**BT_2374 – DUF3857 domain-containing protein, Bacteroides thetaiotaomicron**

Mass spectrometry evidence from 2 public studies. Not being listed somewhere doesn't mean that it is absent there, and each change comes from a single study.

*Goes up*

- egg-white protein vs glucose as sole carbon source, in Bacteroides thetaiotaomicron VPI-5482 cultures in minimal medium: 4.4× (n=3)
- mucin vs glucose as sole carbon source, in Bacteroides thetaiotaomicron VPI-5482 cultures in minimal medium: 4.1× (n=3)
- soy protein vs glucose as sole carbon source, in Bacteroides thetaiotaomicron VPI-5482 cultures in minimal medium: 2.4× (n=3)

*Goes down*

- BT1221 (G6PDH) deletion vs wild type, in whole cells of Bacteroides thetaiotaomicron VPI-5482: 2.2× (n=6)